# Homo sapiens RTF1 – RNA polymerase-associated protein RTF1 homolog [Q92541] (entries 1 to 231 of 694)

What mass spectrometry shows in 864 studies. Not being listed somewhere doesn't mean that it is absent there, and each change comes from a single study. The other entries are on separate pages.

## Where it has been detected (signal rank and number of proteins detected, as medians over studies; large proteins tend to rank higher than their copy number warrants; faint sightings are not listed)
embryoid bodies [no. 430 of 7200 (1 study)]
NALM-6 cells [no. 490 of 8100 (1 study)]
HLE-B3 cells [no. 400 of 4600 (1 study)]
iPSC-derived neuronal cells [no. 560 of 7600 (1 study)]
SNU-C5 cells (Homo sapiens with Escherichia coli) [no. 620 of 9100 (1 study)]
SNU-C5 cells [no. 620 of 8000 (1 study)]
B cells [no. 500 of 4900 (2 studies, 410 to 590)]
fibroblasts (Homo sapiens with Human betaherpesvirus 5) [no. 650 of 6900 (1 study)]
TEX cells [no. 660 of 6800 (1 study)]
RD cells (Homo sapiens with Enterovirus A71) [no. 420 of 2600 (1 study)]
Ishikawa cells [no. 690 of 6800 (1 study)]
LM2 cells [no. 740 of 7400 (1 study)]
1BR3-hTERT cells [no. 760 of 7400 (1 study)]
osteosarcoma cells [no. 760 of 7100 (1 study)]
GSC456 glioblastoma stem cells [no. 760 of 7000 (1 study)]
MEL202 R625G-DEG cells [no. 840 of 7900 (1 study)]
MCF7 and T47D cells [no. 850 of 7400 (1 study)]
brain endothelial cells [no. 920 of 8500 (1 study)]
KM12L4a cells [no. 760 of 5600 (1 study)]
Hep3B2.1-7 cells [no. 830 of 6600 (1 study)]
ovarian clear cell carcinoma cells [no. 800 of 6100 (1 study)]
aortic endothelial cells [no. 950 of 8600 (1 study)]
CHME3 cells [no. 640 of 3800 (1 study)]
kidney endothelial cells [no. 980 of 8500 (1 study)]
lung endothelial cells [no. 980 of 8500 (1 study)]
iPSC-derived neural cells [no. 980 of 8300 (1 study)]
MOLT-4 cells [no. 820 of 5600 (2 studies, 620 to 1000)]
OCI-Ly1 cells [no. 990 of 7900 (1 study)]
cervical squamous cell carcinoma cells [no. 880 of 6300 (1 study)]
SK-BR-3 cells [no. 860 of 5700 (2 studies, 490 to 1200)]
K029A cells [no. 950 of 6600 (1 study)]
cancer cell lines [no. 980 of 6900 (2 studies, 820 to 1100)]
liver endothelial cells [no. 1100 of 8400 (1 study)]
tumor [no. 960 of 6200 (1 study)]
cortical plate [no. 620 of 2600 (1 study)]
head and neck squamous cell carcinoma tumor [no. 1200 of 9200 (1 study)]
BT-20 cells [no. 1100 of 8100 (1 study)]
cardiac endothelial cells [no. 1200 of 8400 (1 study)]
giant cell tumor of bone cells [no. 1100 of 7000 (1 study)]
blood outgrowth endothelial cells [no. 1200 of 8300 (1 study)]
LS180 cells [no. 1400 of 11000 (1 study)]
mammary xenograft tumor (Homo sapiens with Mus musculus) [no. 1200 of 8100 (1 study)]
SEM cells [no. 1200 of 8100 (1 study)]
THP-1 macrophages (Homo sapiens with Vaccinia virus) [no. 1100 of 7200 (1 study)]
telencephalic organoids [no. 1000 of 5900 (1 study)]
A549 cells (Homo sapiens with Simian adenovirus Y25 with Severe acute respiratory syndrome coronavirus 2) [no. 1100 of 6400 (1 study)]
neurons [no. 1000 of 5800 (1 study)]
KBM-7 cells [no. 1200 of 7500 (1 study)]
neural stem cells [no. 1300 of 8400 (2 studies, 1000 to 1500)]
U1 cells (Homo sapiens with Human immunodeficiency virus 1) [no. 1100 of 6400 (1 study)]
foreskin fibroblasts [no. 1200 of 7200 (1 study)]
fibroblasts (Homo sapiens with Murine respirovirus) [no. 1200 of 7300 (1 study)]
AC16 cells (Homo sapiens with Severe acute respiratory syndrome coronavirus 2) [no. 940 of 4400 (1 study)]
Burkitt lymphoma tumor [no. 1000 of 4900 (1 study)]
HFFF2 cells (Homo sapiens with Human betaherpesvirus 5) [no. 1200 of 6800 (1 study)]
lymphoma cell lines [no. 1400 of 9100 (1 study)]
1321N1 cells [no. 1500 of 11000 (1 study)]
ventricular zone [no. 750 of 2600 (1 study)]
JJN-3 cells [no. 1400 of 8400 (1 study)]
BT-549 cells [no. 1200 of 7000 (3 studies, 1100 to 2300)]
SNU-423 cells [no. 1200 of 6600 (1 study)]
BT-474 cells [no. 1100 of 5800 (4 studies, 1000 to 1700)]
NCI-H929 cells [no. 1400 of 8500 (1 study)]
double-positive cells [no. 1100 of 5800 (1 study)]
HaCaT cells (Homo sapiens with Human alphaherpesvirus 1) [no. 1200 of 5800 (1 study)]
CD34+ hematopoietic stem/progenitor cells [no. 1300 of 7000 (1 study)]
stem cell-derived cerebral organoids [no. 1100 of 5600 (1 study)]
fibroblasts [no. 1300 of 7300 (3 studies, 1300 to 3200)]
Flp-In T-REx 293 cells [no. 1400 of 8300 (1 study)]
Merkel cell carcinoma xenograft tumor (Homo sapiens with Mus musculus) [no. 1600 of 11000 (1 study)]
kidney tubular epithelial cells [no. 1500 of 9200 (1 study)]
RC-K8 cells [no. 1400 of 7800 (1 study)]
U937 cells [no. 1100 of 5400 (6 studies, 360 to 1600)]
RKO cells [no. 1200 of 5200 (9 studies, middle half 1100 to 1400)]
HFFF2 cells [no. 1300 of 6700 (1 study)]
iPSC-derived midbrain progenitor cells [no. 1300 of 6700 (1 study)]
LNCaP AI cells [no. 1400 of 6700 (1 study)]
tumor pericytes [no. 1200 of 5600 (1 study)]
SiHa cells (Homo sapiens with Human papillomavirus type 16) [no. 1100 of 3900 (1 study)]
NB1 cells [no. 1600 of 8300 (2 studies, 790 to 2300)]
bone marrow mesenchymal stem cells [no. 1500 of 7100 (1 study)]
HaCaT cells [no. 1300 of 5800 (5 studies, 1200 to 1600)]
iPSC-derived astrocytes (Homo sapiens with JC polyomavirus) [no. 1500 of 7600 (1 study)]
T-ALL cells [no. 1200 of 4800 (2 studies, 1200 to 1300)]
PNT1A cells [no. 1300 of 5300 (1 study)]
HEL cells [no. 1300 of 5500 (1 study)]
JeKo-1 cells [no. 1300 of 5500 (1 study)]
KMS-34 cells [no. 1200 of 4700 (1 study)]
RS4;11 cells [no. 1400 of 5800 (1 study)]
293T cells (Homo sapiens with Severe acute respiratory syndrome coronavirus 2) [no. 1600 of 7600 (1 study)]
SUM159PT cells [no. 1400 of 5600 (5 studies, 1200 to 2700)]
blastocyst [no. 1400 of 5800 (1 study)]
Jurkat cells [no. 1400 of 5900 (18 studies, middle half 1100 to 1800)]
Ewing sarcoma xenograft tumors (Homo sapiens with Mus musculus) [no. 1400 of 5600 (1 study)]
OVCAR-3 cells [no. 1500 of 6000 (2 studies, 1300 to 1600)]
A2780 cells [no. 1500 of 6100 (4 studies, 1100 to 2100)]
bone marrow plasma cells [no. 1300 of 4900 (2 studies, 750 to 1900)]
TIG-3 cells [no. 1600 of 6700 (1 study)]
MDA-MB-231-LM2 cells [no. 1400 of 5600 (1 study)]
GP2d cells [no. 1500 of 6200 (1 study)]
U251 cells [no. 1400 of 5400 (3 studies, 1300 to 2100)]
293T cells [no. 1700 of 7600 (1 study)]
neural progenitor cells [no. 1700 of 7300 (3 studies, 1000 to 1700)]
A-498 cells [no. 1700 of 7400 (1 study)]
osteoblasts [no. 1700 of 7100 (1 study)]
HK-2 cells [no. 1300 of 4600 (2 studies, 1300 to 1400)]
T24 cells [no. 1500 of 5700 (3 studies, 1100 to 2100)]
SaOS-2 cells [no. 1500 of 5400 (2 studies, 1100 to 1900)]
HFFF-TERT fibroblasts (Homo sapiens with Human betaherpesvirus 5) [no. 1700 of 7000 (2 studies, 1600 to 1800)]
medulloblastoma tumor [no. 1800 of 8300 (1 study)]
OPM-2 cells [no. 1800 of 8100 (1 study)]
Huh7 cells (Homo sapiens with MERS coronavirus) [no. 1700 of 6900 (1 study)]
induced pluripotent stem cells [no. 1800 of 7300 (18 studies, middle half 1300 to 2400)]
cultured breast cell line [no. 1700 of 6900 (1 study)]
HSB-2 cells [no. 1200 of 3300 (1 study)]
pancreatic cancer cells [no. 1600 of 6300 (3 studies, 1100 to 3400)]
mammary epithelial and breast cancer cell lines [no. 1400 of 4300 (1 study)]
HT-29 cells [no. 1800 of 7500 (5 studies, 860 to 3100)]
T2 cells [no. 1400 of 4700 (1 study)]
MDA-MB-468 cells [no. 1600 of 6200 (4 studies, 1500 to 2800)]
peripheral blood mononuclear cells [no. 1600 of 6100 (4 studies, 1500 to 3100)]
PSN1 cells [no. 2000 of 8900 (1 study)]
SIG-M5 cells [no. 1600 of 5800 (1 study)]
MFM223 and MDA-MB-231 cells [no. 1700 of 6900 (1 study)]
IGROV1 cells [no. 1500 of 5200 (1 study)]
neural stem cell spheroids [no. 1100 of 2600 (1 study)]
EOL-1 cells [no. 1600 of 5900 (1 study)]
A673 cells [no. 1600 of 5900 (2 studies, 900 to 2400)]
H9 embryonic stem cells [no. 1400 of 4600 (1 study)]
Caco-2 cells (Homo sapiens with Severe acute respiratory syndrome coronavirus 2) [no. 1500 of 5100 (4 studies, 670 to 2500)]
LX-2 cells [no. 1800 of 7300 (2 studies, 1600 to 2000)]
Kasumi-1 cells [no. 1400 of 4500 (3 studies, 1400 to 2200)]
A375 cells [no. 1700 of 6000 (12 studies, middle half 1200 to 2100)]
mobilized peripheral blood CD34+ cells [no. 2000 of 8300 (1 study)]
naive pluripotent stem cells [no. 1400 of 4300 (1 study)]
B-ALL cells [no. 920 of 1800 (1 study)]
OCI-AML2 cells [no. 1600 of 5200 (2 studies, 1100 to 2000)]
KG-1a cells [no. 1700 of 6000 (1 study)]
HFFF-TERT fibroblasts [no. 1800 of 6900 (2 studies, 1700 to 1900)]
NLF cells [no. 1300 of 3600 (1 study)]
Huh7 cells (Homo sapiens with SARS coronavirus) [no. 1800 of 6500 (1 study)]
SH-SY5Y cells [no. 1900 of 7500 (12 studies, middle half 1200 to 2000)]
cultured cancer cells [no. 2000 of 8300 (1 study)]
urothelial cells (Homo sapiens with BK polyomavirus) [no. 1900 of 7500 (1 study)]
MRC-5 cells (Homo sapiens with Simian adenovirus Y25 with Severe acute respiratory syndrome coronavirus 2) [no. 1700 of 5900 (1 study)]
HCCLM3 cells [no. 1700 of 5800 (1 study)]
SK-N-SH cells (Homo sapiens with Severe acute respiratory syndrome coronavirus 2) [no. 1500 of 4600 (1 study)]
CD8+ CAR-T cells [no. 1800 of 6400 (1 study)]
renal proximal tubular epithelial cells [no. 1900 of 7500 (1 study)]
HFFF-TERT fibroblasts (Homo sapiens with Vaccinia virus) [no. 1900 of 6900 (2 studies, 1800 to 1900)]
LP-1 cells [no. 2000 of 8100 (1 study)]
trophectoderm-like cells [no. 2100 of 8600 (1 study)]
HAP1 cells [no. 1900 of 7100 (11 studies, middle half 1400 to 2600)]
iPSC-derived retinal pigment epithelium [no. 1900 of 7600 (1 study)]
SK-MEL-28 cells [no. 2300 of 11000 (1 study)]
NCM460 cells [no. 820 of 1300 (1 study)]
HFFF-TERT fibroblasts (Homo sapiens with human cytomegalovirus) [no. 1700 of 5800 (1 study)]
iPSC-derived dopaminergic neurons [no. 2100 of 8800 (1 study)]
KM12 cells [no. 1700 of 5500 (2 studies, 890 to 2500)]
urothelial cells [no. 2000 of 7500 (1 study)]
renal proximal tubular epithelial cells (Homo sapiens with BK polyomavirus) [no. 2000 of 7500 (1 study)]
PL-21 cells [no. 1700 of 5700 (1 study)]
AML cells [no. 1700 of 5800 (4 studies, 840 to 3200)]
LS1034 cells [no. 2000 of 7900 (1 study)]
Huh7 cells [no. 2000 of 7400 (9 studies, middle half 1700 to 2700)]
peripheral blood AML blasts [no. 1700 of 5500 (1 study)]
HEK293A cells [no. 1500 of 4400 (1 study)]
THP-1 cells [no. 1600 of 5100 (15 studies, middle half 1500 to 1800)]
medulloblastoma [no. 2000 of 7700 (2 studies, 1800 to 2200)]
mesenchymal stem cells [no. 1900 of 6900 (2 studies, 1700 to 2100)]
NIH:OVCAR-3 cells [no. 1600 of 4900 (1 study)]
testis [no. 1800 of 5700 (1 study)]
SKOV3-IP1 cells [no. 1800 of 6300 (1 study)]
UT-7 cells [no. 1800 of 5900 (1 study)]
induced neurons [no. 1800 of 5900 (5 studies, 800 to 3600)]
SET-2 cells [no. 1800 of 5900 (1 study)]
U2OS cells [no. 1900 of 6700 (12 studies, middle half 1700 to 2600)]
iPSC-derived cardiac cells [no. 1900 of 6800 (1 study)]
451Lu cells [no. 1500 of 4000 (1 study)]
KG-1 cells [no. 1800 of 6000 (1 study)]
D283 Med cells [no. 2300 of 9600 (1 study)]
VCaP cells [no. 1900 of 6300 (2 studies, 1600 to 2200)]
T cells [no. 1500 of 4000 (5 studies, 1400 to 2300)]
hTERT RPE-1 cells [no. 2000 of 7100 (3 studies, 1300 to 2900)]
skin-derived mast cells [no. 1500 of 4100 (1 study)]
MM6 cells [no. 1800 of 5900 (1 study)]
KARPAS-45 cells [no. 1400 of 3400 (1 study)]
K562 cells [no. 1900 of 6100 (21 studies, middle half 1200 to 2300)]
HT-1080 cells [no. 2200 of 8200 (3 studies, 1900 to 2400)]
CaOV3 cells [no. 1700 of 5000 (1 study)]
imBMEP-A cells [no. 1400 of 3500 (1 study)]
MOLT-16 cells [no. 1400 of 3400 (1 study)]
ML-2 cells [no. 1800 of 5800 (1 study)]
NBL-S cells [no. 1500 of 3900 (1 study)]
SK-MEL-147 cells [no. 2100 of 8000 (1 study)]
MOLM-13 cells [no. 2100 of 7600 (2 studies, 2000 to 2200)]
Mast97 cells [no. 2300 of 8700 (1 study)]
SKM-1 cells [no. 1900 of 6000 (1 study)]
SW620 cells [no. 2000 of 6700 (4 studies, 1600 to 2300)]
CD4+CCR6+ T cells [no. 1700 of 5000 (1 study)]
ME-1 cells [no. 1800 of 5800 (1 study)]
lung adenocarcinoma cells [no. 2000 of 7100 (2 studies, 820 to 3300)]
DKFZ-BT40 cells [no. 1800 of 5600 (1 study)]
HL-60 cells [no. 1800 of 5500 (4 studies, 400 to 3200)]
QH cells [no. 1400 of 3500 (1 study)]
pancreatic neuroendocrine neoplasm [no. 2000 of 7000 (1 study)]
MAST109 cells [no. 2300 of 8700 (1 study)]
skin tumor [no. 2000 of 6500 (1 study)]
PC-3 cells [no. 1900 of 6000 (8 studies, middle half 1700 to 2400)]
BeWo b30 cells [no. 1600 of 4000 (1 study)]
fibroblasts (Homo sapiens with human cytomegalovirus) [no. 2000 of 6600 (1 study)]
KM12SM cells [no. 2000 of 6700 (1 study)]
MM.1S cells [no. 1900 of 5600 (8 studies, middle half 1300 to 2000)]
SK-N-BE(2) cells [no. 2000 of 6600 (2 studies, 1900 to 2100)]
A431 cells [no. 2200 of 8000 (2 studies, 2100 to 2300)]
PLB-985 cells [no. 1900 of 5900 (1 study)]
MRC-5 cells [no. 1700 of 4700 (2 studies, 1500 to 1900)]
OCI-AML5 cells [no. 1900 of 5900 (1 study)]
MV4-11 cells [no. 2000 of 6300 (6 studies, 1400 to 2600)]
HEK293 Flp-In cells [no. 2300 of 8400 (1 study)]
ALL-SIL cells [no. 1400 of 3300 (1 study)]
MCF10A cells [no. 2100 of 6800 (6 studies, 1400 to 3600)]
memory T cells [no. 1900 of 5500 (1 study)]
DKFZ-BT66 cells [no. 1900 of 5700 (1 study)]
SK-MEL-2 cells [no. 2000 of 6600 (1 study)]
NT2-D1 cells [no. 1700 of 4800 (1 study)]
LPS141 cells [no. 2000 of 6600 (1 study)]
PEER cells [no. 1500 of 3400 (1 study)]
BJ-5ta cells [no. 2000 of 6400 (1 study)]
OECM-1 cells [no. 2100 of 6700 (1 study)]
HEL92.1.7 cells [no. 1900 of 5800 (1 study)]